Rattus norvegicus Hyi (Putative hydroxypyruvate isomerase) [F1LZJ4]

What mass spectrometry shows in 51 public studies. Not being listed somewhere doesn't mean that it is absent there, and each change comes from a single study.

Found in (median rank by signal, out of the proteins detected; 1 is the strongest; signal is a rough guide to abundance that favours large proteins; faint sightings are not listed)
PC12 cells — no. 220 of 3900 (1 study)
liver — no. 450 of 3500 (9 studies, middle half 390 to 580)
intestinal fluid — no. 270 of 480 (1 study)
kidney — no. 1100 of 6200 (4 studies, 680 to 1100)
cochlea — no. 690 of 2000 (1 study)
primary hepatocytes — no. 720 of 2200 (1 study)
kidney tubules — no. 1300 of 5900 (1 study)
submandibular gland — no. 1300 of 4700 (1 study)
left ventricle — no. 1400 of 5400 (1 study)
right ventricle — no. 1500 of 5300 (1 study)
lung — no. 1900 of 7600 (2 studies, 1800 to 2100)
right atrium — no. 1700 of 5700 (1 study)
heart left ventricle — no. 1300 of 3300 (4 studies, 1100 to 2200)
left atrium — no. 1700 of 5600 (1 study)
glomerulus — no. 1900 of 6200 (1 study)
heart — no. 1700 of 4500 (6 studies, 1000 to 2600)
cardiac fibroblasts — no. 1500 of 2800 (1 study)
cardiomyocytes — no. 1600 of 3500 (2 studies, 1600 to 1700)
prostate — no. 1800 of 3900 (1 study)
trigeminal ganglion — no. 2200 of 4800 (1 study)
neurointermediate lobe of pituitary — no. 2800 of 7400 (2 studies, 2500 to 3000)
ovary — no. 1600 of 2400 (1 study)
oligodendrocyte precursor cells — no. 2000 of 3400 (1 study)
nucleus accumbens — no. 2800 of 5900 (2 studies, 2700 to 2900)
spinal cord — no. 3100 of 6700 (2 studies, 2100 to 4000)
NR8383 cells — no. 3000 of 6000 (1 study)
bone marrow mesenchymal stromal cells — no. 3600 of 7300 (1 study)
frontal cortex — no. 3300 of 5800 (2 studies, 3100 to 3600)
hippocampus — no. 3700 of 6800 (2 studies, 3500 to 3900)
testis — no. 3600 of 5600 (1 study)
primitive heart tube — no. 4600 of 7100 (1 study)
heart primordium — no. 5000 of 7200 (1 study)
INS-1E cells — no. 6000 of 10000 (1 study)

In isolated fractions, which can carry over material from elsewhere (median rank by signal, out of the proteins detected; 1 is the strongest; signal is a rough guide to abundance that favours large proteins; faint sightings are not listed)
liver, microsomes — no. 1100 of 5400 (1 study)

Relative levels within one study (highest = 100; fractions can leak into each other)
kidney 100, lung 35, skeletal muscle 20, testis 16

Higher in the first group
angiotumoroid (tumor cells plus microvascular fragments) vs tumor cell spheroid, in angiotumoroids of primary rat breast tumor cells co-cultured with adipose-derived microvascular fragments in low-attachment culture vs spheroids of primary rat breast tumor cells grown in low-attachment culture: 1.5x (n=4)
morphine (10 mg/kg daily, 10 days) vs saline control, in liver microsomal fraction of adult male Wistar rats: 1.5x (n=3)

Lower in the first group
bile acid diet (1% w/w, 10 days) vs control diet, in colonic epithelial cells isolated from male Wistar Munich rats: 1.4x (n=5)

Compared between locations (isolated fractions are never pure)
kidney vs liver, in Rattus norvegicus: 2.7x lower (n=3)
left atrium vs left ventricle, in heart tissue of rats: 1.6x lower (n=3)
lung vs kidney, in Rattus norvegicus: 3.1x lower (n=4)
leg muscle vs kidney, in Rattus norvegicus: 4.5x lower (n=4)
testis vs kidney, in Rattus norvegicus: 6x lower (n=4)
testis vs liver, in Rattus norvegicus: 8.6x lower (n=3)